**Saccharomyces cerevisiae PGA3 – Plasma membrane-associated coenzyme Q6 reductase PGA3**

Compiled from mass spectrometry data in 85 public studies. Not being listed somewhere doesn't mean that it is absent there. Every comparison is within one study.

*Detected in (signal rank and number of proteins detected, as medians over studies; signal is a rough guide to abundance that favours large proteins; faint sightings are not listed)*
* cultured cells  #960 of 3300 (70 studies, middle half 740 to 1300)
* colonies  #1500 of 2500 (1 study)

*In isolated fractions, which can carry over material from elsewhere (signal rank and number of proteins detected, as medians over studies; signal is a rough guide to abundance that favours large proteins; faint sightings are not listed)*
* cultured cells, ER membranes, Rtn1 immunoisolation  #82 of 1600 (1 study)
* cultured cells, vacuolar membrane  #230 of 2600 (1 study)
* cultured cells, 6,000 g pellet  #340 of 4000 (1 study)
* cultured cells, carbonate-washed membranes  #310 of 2900 (1 study)
* cultured cells, mitochondria  #410 of 3500 (2 studies, 230 to 580)
* cultured cells, vacuoles  #340 of 2100 (1 study)
* cultured cells, insoluble fraction  #430 of 3000 (2 studies, 390 to 470)
* cultured cells, 1,000 g pellet  #510 of 3900 (1 study)
* cultured cells, 3,000 g pellet  #530 of 3900 (1 study)
* cultured cells, ribosomes  #370 of 1900 (1 study)
* cultured cells, nucleus  #490 of 3400 (2 studies, 430 to 560)
* cultured cells, 12,000 g pellet  #560 of 3600 (1 study)
* cultured cells, ER membranes, Elo3 immunoisolation  #490 of 2100 (1 study)
* cultured cells, crude membranes  #900 of 3500 (1 study)

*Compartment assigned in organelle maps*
* endoplasmic reticulum  yeast cells

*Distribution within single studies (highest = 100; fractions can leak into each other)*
* fractions of cultured cells: ER membranes, Rtn1 immunoisolation 100, carbonate-washed membranes 18, crude membranes 7, whole 3
* fractions of cultured cells: 6,000 g pellet 100, 1,000 g pellet 73, 3,000 g pellet 72, 12,000 g pellet 45, down to 24,000 g pellet 12

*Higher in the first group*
* Saccharomyces cerevisiae chemostat cultures at dilution rate 0.2 per hour; nitrogen limitation (C/N 30) vs carbon limitation: 2.2x (n=2)
* Saccharomyces cerevisiae chemostat cultures at dilution rate 0.2 per hour; nitrogen limitation (C/N 50) vs carbon limitation: 3.2x (n=2)
* Saccharomyces cerevisiae chemostat cultures at dilution rate 0.2 per hour; nitrogen limitation (C/N 115) vs carbon limitation: 3.6x (n=2)
* Saccharomyces cerevisiae cells; 2 h recovery vs YPE growth, wild type: 1.6x (n=3)

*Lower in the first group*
* wild-type Saccharomyces cerevisiae cells grown in SCD medium; tunicamycin (4 h) vs untreated: 1.7x (n=4)
* wild-type Saccharomyces cerevisiae cells grown in SCD medium; rpn4 deletion vs wild type, both untreated: 1.9x (n=4)
* soluble fraction of Saccharomyces cerevisiae cultures; 46 °C for 10 min vs 25 °C: quantified only in 25 °C (n=3)
* soluble fraction of Saccharomyces cerevisiae cultures; 46 °C for 30 min vs 25 °C: quantified only in 25 °C (n=3)
* Saccharomyces cerevisiae cells; 42 °C for 60 min vs 25 °C, Hsf1-depleted Msn2/4-deleted cells: 3.7x (n=3)
* Saccharomyces cerevisiae cells; Hsf1 depletion with Msn2/Msn4 deletion vs wild type, at 42 °C for 60 min: 3.4x (n=3)
* exponentially growing Saccharomyces cerevisiae W303 cells in YEPD medium at 25 °C; ubc4 deletion vs wild type: 1.3x (n=3)
* clarified lysate of Saccharomyces cerevisiae BY4742 cells from log-phase culture; desiccated and rehydrated soluble fraction vs total lysate: 6x (n=3)
* Saccharomyces cerevisiae cells; ethanol vs glucose as carbon source, wild type: 2x (n=4)
* whole cells of Saccharomyces cerevisiae strain BY4741; oleate vs glucose as carbon source: 1.6x (n=4)

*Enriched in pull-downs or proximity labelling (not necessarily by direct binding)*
* cobalt-affinity pull-downs from UV-irradiated Saccharomyces cerevisiae W303 cells; His-Hsc82 pull-down vs untagged strain pull-down: 2.3x (n=3)
* anti-GFP pull-downs from Saccharomyces cerevisiae rho0 cells lacking mitochondrial DNA grown in galactose medium; Hsp78-GFP pull-down vs control pull-down, both in rho0 cells: quantified only in rho0 Hsp78-GFP (n=4)
* anti-ALFA pull-downs from Saccharomyces cerevisiae cells; ALFA-tagged Lcb1 pull-down vs untagged control pull-down: 8.5x (n=3)
* anti-ALFA pull-downs from Saccharomyces cerevisiae cells; ALFA-tagged Lcb1 lacking transmembrane helix 1 pull-down vs untagged control pull-down: 2.2x (n=3)
* anti-FLAG pull-downs from lysed mitochondria of Saccharomyces cerevisiae; Phb2-FLAG pull-down vs untagged wild-type control, LDS elution: 3x (n=3)
* streptavidin pull-downs of biotinylated proteins from isolated mitochondria of Saccharomyces cerevisiae; intermembrane space APEX vs no APEX, wild type: quantified only in WT IMS-APEX (n=4)

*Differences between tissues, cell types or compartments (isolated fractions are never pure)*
* Saccharomyces cerevisiae cells expressing Elo3 bait grown in SCD complete medium; Elo3-isolated ER membranes vs whole cell lysate: 30x higher (n=3)
* Saccharomyces cerevisiae cells expressing Rtn1 bait grown in SCD complete medium; Rtn1-isolated ER membranes vs whole cell lysate: 24x higher (n=3)